Title: Transmembrane and ubiquitin like domain containing 1 (TMUB1), Sus scrofa

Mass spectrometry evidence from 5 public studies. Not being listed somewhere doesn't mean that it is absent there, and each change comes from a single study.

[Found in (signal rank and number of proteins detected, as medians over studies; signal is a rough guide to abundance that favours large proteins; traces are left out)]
pancreas: no. 2400 of 6500 (2 studies, 2100 to 2700)
pituitary gland: no. 2600 of 6400 (1 study)
liver: no. 3100 of 5600 (1 study)
pancreatic ductal organoids: no. 4600 of 8300 (1 study)